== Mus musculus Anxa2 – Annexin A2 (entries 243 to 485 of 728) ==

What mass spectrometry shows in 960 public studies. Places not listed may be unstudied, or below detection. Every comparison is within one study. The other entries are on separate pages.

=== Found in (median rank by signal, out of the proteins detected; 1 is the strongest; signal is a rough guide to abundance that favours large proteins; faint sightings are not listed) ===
- embryonic heart ventricle; no. 120 of 500 (1 study)
- extensor digitorum longus muscle; no. 310 of 3400 (2 studies, 120 to 500)
- cortico-hippocampal neurons; no. 340 of 3800 (1 study)
- sperm; no. 360 of 4200 (3 studies, 61 to 410)
- bone marrow myeloid cells; no. 95 of 300 (1 study)
- bronchoalveolar lavage fluid; no. 150 of 690 (4 studies, 71 to 230)
- astrocytes; no. 460 of 6800 (2 studies, 91 to 830)
- rod photoreceptors; no. 190 of 1100 (1 study)
- lymph node T cells; no. 490 of 7000 (1 study)
- heart infarct border zone; no. 310 of 2900 (1 study)
- brain endothelial cells; no. 330 of 3100 (7 studies, 48 to 560)
- intestinal villus; no. 190 of 1000 (1 study)
- feces; no. 150 of 560 (2 studies, 94 to 200)
- triceps brachii muscle; no. 280 of 2000 (1 study)
- neuroblastoma tumor; no. 570 of 8200 (2 studies, 370 to 780)
- cardiac endothelial cells; no. 290 of 2100 (1 study)
- leukemia stem cells; no. 510 of 6100 (2 studies, 260 to 770)
- cerebral microvessels; no. 330 of 2300 (1 study)
- feces (Mus musculus with microbial community); no. 90 of 170 (1 study)
- intestinal juice; no. 130 of 360 (1 study)
- kidney cortex; no. 300 of 1700 (2 studies, 210 to 390)
- tibialis anterior muscle; no. 320 of 1900 (4 studies, 180 to 470)
- gastrocnemius muscle; no. 380 of 2700 (7 studies, 240 to 460)
- cone photoreceptors; no. 260 of 1100 (1 study)
- hippocampal slice culture; no. 330 of 1800 (1 study)
- kidney tubules; no. 620 of 6100 (2 studies, 560 to 680)
- NSC-34 cells; no. 640 of 6300 (1 study)
- microglia; no. 590 of 5200 (9 studies, middle half 550 to 1100)
- Paneth cells; no. 560 of 4600 (1 study)
- spermatogonia; no. 650 of 5900 (2 studies, 230 to 1100)
- lens; no. 470 of 3100 (2 studies, 420 to 520)
- spinal cord; no. 490 of 3300 (6 studies, 160 to 680)
- cardiomyocytes; no. 350 of 1600 (4 studies, 190 to 420)
- skeletal muscle fibers; no. 350 of 1500 (3 studies, 220 to 390)
- cortical GFP-negative cells; no. 570 of 3900 (2 studies)
- plantaris muscle; no. 160 of 300 (1 study)
- hematopoietic stem cells; no. 360 of 1500 (3 studies, 260 to 510)
- splenic CD4+ T cells; no. 390 of 1700 (1 study)
- anterior presomitic mesoderm; no. 820 of 7500 (1 study)
- somites; no. 820 of 7500 (1 study)
- brain interstitial fluid; no. 230 of 510 (1 study)
- posterior presomitic mesoderm; no. 880 of 7400 (1 study)
- Paneth cells (Mus musculus with Salmonella enterica); no. 720 of 4600 (1 study)
- cerebrospinal fluid; no. 460 of 1800 (3 studies, 410 to 1000)
- LSK hematopoietic stem and progenitor cells; no. 420 of 1500 (1 study)
- suprachiasmatic nucleus; no. 420 of 1500 (1 study)
- lacrimal gland; no. 410 of 1500 (1 study)
- hippocampal neurons; no. 990 of 7300 (2 studies, 650 to 1300)
- Neuro-2a cells; no. 850 of 5200 (4 studies, 390 to 1700)
- intestinal smooth muscle; no. 360 of 960 (1 study)
- lineage-negative bone marrow cells; no. 750 of 4000 (1 study)
- liver; no. 830 of 4800 (91 studies, middle half 650 to 1200)
- urine; no. 440 of 1300 (2 studies, 180 to 700)
- brainstem; no. 870 of 5000 (2 studies, 580 to 1200)
- CGR8 cells; no. 960 of 6000 (1 study)
- midbrain; no. 890 of 5100 (1 study)
- neural stem cells; no. 810 of 4000 (3 studies, 320 to 1900)
- pancreatic islets; no. 970 of 5700 (6 studies, 130 to 2000)
- naive CD4+ T cells; no. 800 of 3800 (3 studies, 120 to 930)
- oocytes and preimplantation embryos; no. 670 of 2600 (1 study)
- head; no. 1000 of 5800 (1 study)
- hepatocytes; no. 1200 of 6600 (3 studies, 300 to 1500)
- intestinal crypt (Paneth cell-enriched); no. 450 of 1000 (1 study)
- blood plasma; no. 610 of 1700 (2 studies, 360 to 850)
- primary hepatocytes; no. 1000 of 4900 (2 studies, 400 to 1700)
- preMegE bone marrow progenitors; no. 950 of 4200 (1 study)
- round spermatids; no. 1200 of 6100 (2 studies, 380 to 1900)
- oocytes; no. 900 of 3600 (5 studies, 160 to 3800)
- gastruloids; no. 1100 of 5000 (1 study)
- blood progenitor cells; no. 1400 of 8300 (1 study)
- naive CD8+ T cells; no. 1200 of 4700 (2 studies, 550 to 1800)
- cecal contents (microbial community with Mus musculus); no. 740 of 1800 (1 study)
- spinal cord stem cell cultures; no. 1200 of 4900 (1 study)
- primary neurons; no. 1200 of 5000 (2 studies, 320 to 2100)
- Hoxb8 progenitor cells; no. 1200 of 4800 (1 study)
- metaphase II oocytes; no. 730 of 1600 (1 study)
- neocortex; no. 1300 of 5100 (1 study)
- dentate gyrus; no. 1200 of 3800 (2 studies, 200 to 2200)
- hypothalamus; no. 1600 of 6000 (7 studies, 640 to 2000)
- activated CD4+ T cells; no. 1400 of 4600 (2 studies, 1300 to 1500)
- embryonic stem cells; no. 1500 of 5000 (21 studies, middle half 880 to 2000)
- cortical neurons; no. 1600 of 5800 (6 studies, 650 to 2900)
- morula; no. 1400 of 4300 (2 studies, 300 to 2600)
- corpus callosum; no. 1600 of 5100 (2 studies, 1500 to 1700)
- brain; no. 1600 of 5200 (40 studies, middle half 1300 to 2200)
- prefrontal cortex; no. 1700 of 5600 (4 studies, 1200 to 1900)
- cerebral cortex; no. 1600 of 4800 (14 studies, middle half 1000 to 2100)
- mammary xenograft tumor (Homo sapiens with Mus musculus); no. 2100 of 8100 (1 study)
- cortex; no. 1700 of 5400 (2 studies, 1000 to 2400)
- thalamus; no. 2200 of 8800 (1 study)
- preCFU-E bone marrow progenitors; no. 1600 of 4400 (1 study)
- cerebellum; no. 1700 of 4500 (10 studies, middle half 1400 to 2300)
- B cells; no. 1900 of 6000 (3 studies, 120 to 4300)
- spermatocytes; no. 2100 of 7000 (1 study)
- medial prefrontal cortex; no. 1200 of 2400 (1 study)
- 8-cell embryo; no. 1500 of 3300 (2 studies, 830 to 2200)
- late 1-cell embryo; no. 1900 of 5200 (2 studies, 630 to 3200)
- neural retina; no. 2100 of 6200 (2 studies, 1300 to 3000)
- hippocampus; no. 1900 of 5000 (28 studies, middle half 1400 to 2200)
- cortical neurons (Mus musculus with West Nile virus); no. 1900 of 4800 (1 study)
- neural progenitor cells; no. 1800 of 4000 (2 studies, 340 to 3200)
- embryo; no. 2100 of 5400 (2 studies, 1500 to 2700)
- pluripotent stem cells; no. 2400 of 7000 (1 study)
- bloodstream-form parasites (Trypanosoma brucei brucei with Mus musculus); no. 2100 of 5300 (1 study)
- retina; no. 2000 of 4500 (9 studies, middle half 710 to 2400)
- olfactory bulb; no. 1800 of 3600 (3 studies, 1100 to 3000)
- forebrain excitatory neurons; no. 2200 of 4700 (1 study)
- full-grown oocytes; no. 2000 of 3800 (2 studies, 1700 to 2200)
- spleen B cells; no. 2500 of 5900 (2 studies, 1800 to 3100)
- embryonic cerebral cortex; no. 2600 of 6200 (2 studies, 1900 to 3300)
- nucleus accumbens; no. 2500 of 5400 (1 study)
- striatum; no. 2800 of 6500 (5 studies, 1700 to 4000)
- activated B cells; no. 3200 of 7800 (2 studies, 2600 to 3700)
- frontal cortex; no. 2800 of 5400 (2 studies, 2300 to 3200)
- cultured hippocampal neurons; no. 2600 of 4400 (1 study)
- marginal zone B cells; no. 2800 of 4900 (1 study)
- splenic marginal zone B cells; no. 2800 of 4900 (1 study)
- MII oocytes; no. 2900 of 5200 (2 studies, 2800 to 2900)
- mast cells; no. 3400 of 6600 (1 study)
- bone marrow pro/pre-B cells; no. 2700 of 4200 (1 study)
- late 2-cell embryo; no. 3200 of 5200 (2 studies, 3100 to 3200)
- MIN6 cells; no. 3500 of 5600 (2 studies, 1800 to 5200)
- mini-oocytes; no. 3700 of 6000 (1 study)

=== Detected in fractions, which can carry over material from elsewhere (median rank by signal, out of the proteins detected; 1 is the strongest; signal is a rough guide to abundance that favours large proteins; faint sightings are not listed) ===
- brain endothelial cells, extracellular vesicles; no. 4 of 4900 (1 study)
- E0771 LM2 cells, plasma membrane; no. 4 of 3300 (1 study)
- adipocytes, extracellular vesicles; no. 7 of 1800 (1 study)
- C2C12 cells, cytoplasm; no. 14 of 6900 (1 study)
- lung, extracellular vesicles; no. 9 of 2600 (1 study)
- small intestinal epithelial cells, cytosol; no. 13 of 4900 (1 study)
- embryonic fibroblasts, membranes; no. 12 of 3700 (1 study)
- bone marrow-derived dendritic cells, phagosomes; no. 10 of 2300 (1 study)
- HCA1 hepatocellular carcinoma cells, extracellular vesicles; no. 5 of 560 (1 study)
- RAW264.7 cells, phagosomes; no. 13 of 2800 (1 study)
- bone marrow-derived macrophages, extracellular vesicles; no. 8 of 830 (1 study)
- 4T1 cells, extracellular vesicles; no. 10 of 1100 (1 study)
- MC3T3-E1 cells, matrix vesicles; no. 13 of 1600 (1 study)
- 4T1 cells, big extracellular vesicles; no. 8 of 620 (1 study)
- brain microvessels, microvascular fragments; no. 38 of 9100 (1 study)
- bone marrow, cytoplasm; no. 36 of 7300 (1 study)
- 3T3-J2 fibroblasts, culture medium; no. 14 of 1100 (1 study)
- tail tendon, soluble fraction; no. 24 of 2600 (1 study)
- bone marrow, membranes; no. 45 of 8500 (1 study)
- lung, insoluble fraction; no. 22 of 2000 (1 study)
- cultured cancer cell lines, extracellular vesicles; no. 19 of 1400 (1 study)
- embryonic fibroblasts, cytoplasm; no. 23 of 2000 (1 study)
- pancreatic cancer cells, culture medium; no. 28 of 2800 (1 study)
- gonadal white adipocytes, culture medium; no. 47 of 6900 (1 study)
- hepatic stellate cells, cytosol; no. 34 of 3100 (1 study)
- bone marrow-derived macrophages, phagosomes; no. 28 of 2100 (1 study)
- mesothelial cells, cytosol; no. 42 of 4200 (1 study)
- astrocytes, culture medium; no. 40 of 3400 (1 study)
- placenta, extracellular vesicles; no. 25 of 1200 (1 study)
- small intestinal epithelial cells, membranes; no. 57 of 6400 (1 study)
- 4T1 cells, microvesicles; no. 16 of 460 (1 study)
- bone marrow neutrophils, neutrophil extracellular traps (Mus musculus with SFTS virus); no. 49 of 4200 (1 study)
- dermal microvascular endothelial cells, extracellular vesicles; no. 46 of 3300 (1 study)
- lung, nuclear extract; no. 69 of 7400 (1 study)
- T-cell blasts, exosomes; no. 45 of 3100 (1 study)
- iKras PDAC cells, OOPS organic phase; no. 45 of 2600 (1 study)
- COPI vesicles; no. 21 of 560 (1 study)
- 4T1 cells, small extracellular vesicles; no. 52 of 3300 (2 studies, 4 to 99)
- TKE2 cells, extracellular vesicles; no. 31 of 1200 (1 study)
- bone marrow neutrophils, neutrophil extracellular traps; no. 63 of 4600 (1 study)
- tail tendon, high salt/SDS extract; no. 34 of 1100 (1 study)
- mouse embryonic fibroblasts, extracellular vesicles; no. 20 of 380 (1 study)
- heart, amyloid fibrils; no. 19 of 310 (1 study)
- pancreas, soluble fraction; no. 71 of 4000 (1 study)
- pancreas, extracellular matrix-enriched fraction; no. 43 of 1200 (1 study)
- mesothelial cells, membranes; no. 96 of 6000 (1 study)
- spleen, amyloid fibrils; no. 11 of 77 (1 study)
- sciatic nerve, myelin; no. 40 of 1000 (1 study)
- hepatic stellate cells, membranes; no. 82 of 3900 (1 study)
- T-cell blasts, T-cell immunological synaptosomes; no. 80 of 3300 (1 study)
- MH-S cells, extracellular vesicles; no. 96 of 4300 (1 study)
- bone marrow-derived macrophages, culture medium; no. 52 of 1200 (1 study)
- cytotoxic T cells, extracellular vesicles; no. 49 of 1100 (2 studies, 21 to 77)
- 67NR cells, extracellular vesicles; no. 36 of 510 (1 study)
- intestinal organoids, mitochondria; no. 83 of 2700 (1 study)
- lung, soluble fraction; no. 72 of 1900 (1 study)
- SCLC cells, extracellular vesicles; no. 91 of 2300 (1 study)
- K7M2 cells, extracellular vesicles; no. 53 of 700 (1 study)
- spleen macrophages, culture medium; no. 34 of 280 (1 study)
- testis, 80S ribosomes; no. 76 of 1400 (1 study)
- dental epithelium, nucleus; no. 95 of 2000 (1 study)
- MC3T3-E1 osteoblasts, extracellular vesicles; no. 55 of 650 (1 study)
- C2C12 cells, extracellular vesicles; no. 51 of 540 (1 study)
- heart left ventricle, soluble fraction; no. 140 of 3800 (1 study)
- J774 macrophages, light membranes; no. 120 of 3100 (1 study)
- pancreatic ductal adenocarcinoma cells, integrin adhesion complexes; no. 47 of 420 (1 study)
- AML12 cells, extracellular vesicles; no. 36 of 240 (1 study)
- skeletal muscle, soluble fraction; no. 140 of 3100 (1 study)
- embryonic fibroblasts, chromatin gradient fraction 4; no. 110 of 1900 (1 study)
- urinary bladder, integral membranes; no. 110 of 1800 (1 study)
- lung, integral membranes; no. 120 of 2200 (1 study)
- embryonic fibroblasts, culture medium; no. 120 of 2300 (2 studies, 120 to 130)
- heart, decellularized extracellular matrix; no. 140 of 2600 (1 study)
- bronchoalveolar lavage fluid, extracellular vesicles; no. 51 of 330 (1 study)
- iKras PDAC cells, RNA-bound proteins (OOPS interface); no. 130 of 2200 (1 study)
- gastrocnemius muscle, soluble fraction; no. 190 of 4300 (1 study)
- primary myoblasts, cytoplasm; no. 190 of 3800 (1 study)
- GT1-7 cells, light organelle pellet; no. 180 of 3500 (1 study)
- embryonic fibroblasts, chromatin gradient fraction 3; no. 98 of 990 (1 study)
- Renca cells, extracellular vesicles; no. 94 of 840 (1 study)
- pancreatic cancer cells, cell surface; no. 80 of 590 (1 study)
- brain endothelial cells, culture medium; no. 150 of 2000 (1 study)
- pancreatic cancer cell lines, culture medium; no. 87 of 650 (1 study)
- C2C12 cells, nucleus; no. 270 of 5800 (1 study)
- embryonic fibroblasts, chromatin gradient fraction 5; no. 84 of 570 (1 study)
- dermal fibroblasts, culture medium; no. 120 of 1200 (2 studies, 87 to 150)
- brain, myelin; no. 150 of 1600 (1 study)
- 9091 pancreatic cancer cells, culture medium; no. 190 of 2700 (1 study)
- striatum synaptosomes, synaptosomes; no. 190 of 2500 (1 study)
- spinal cord, insoluble fraction; no. 230 of 3800 (1 study)
- lens, membranes; no. 68 of 330 (1 study)
- brown adipocytes, mitochondria; no. 220 of 3200 (1 study)
- brain and spinal cord, myelin; no. 260 of 4400 (1 study)
- blood plasma, extracellular vesicles; no. 170 of 1500 (3 studies, 66 to 520)
- T cells, extracellular vesicles; no. 110 of 620 (1 study)
- kidney, extracted fraction; no. 210 of 2300 (1 study)
- 8661 pancreatic cancer cells, culture medium; no. 220 of 2600 (1 study)
- embryonic fibroblasts, chromatin gradient fraction 2; no. 190 of 1900 (1 study)
- feces, extracellular proteins (Mus musculus with microbial community); no. 87 of 370 (1 study)
- embryonic stem cells, nucleus; no. 370 of 6700 (1 study)
- RAW264.7 cells, exosomes; no. 130 of 790 (1 study)
- keratinocytes, culture medium; no. 86 of 330 (1 study)
- RAW264.7 cells, extracellular vesicles; no. 150 of 930 (1 study)
- GT1-7 cells, mitochondria; no. 290 of 3400 (1 study)
- primary hepatocytes, insoluble fraction; no. 230 of 2200 (1 study)
- spleen, integral membranes; no. 240 of 2200 (1 study)
- skeletal muscle, integral membranes; no. 170 of 1100 (1 study)
- Tm1 cells, culture medium; no. 160 of 940 (1 study)
- hepatocytes, culture medium; no. 200 of 1400 (1 study)
- heart, membranes; no. 340 of 3800 (2 studies, 260 to 410)
- skeletal muscle, cytosol; no. 220 of 1500 (1 study)
- embryonic stem cells, cell surface; no. 190 of 1000 (1 study)
- primary neurons, culture medium; no. 130 of 470 (1 study)
- cytotoxic T cells, culture medium; no. 200 of 1000 (1 study)
- B16-F10 cells, extracellular vesicles; no. 240 of 1400 (2 studies, 150 to 320)
- epiblast stem cells, chromatin; no. 400 of 4000 (1 study)
- Melan-a cells, culture medium; no. 180 of 850 (1 study)
- stem cells, chromatin; no. 420 of 4300 (1 study)
- C2C12 myotubes, culture medium; no. 230 of 1200 (1 study)
- induced regulatory T cells, cell surface; no. 330 of 2400 (1 study)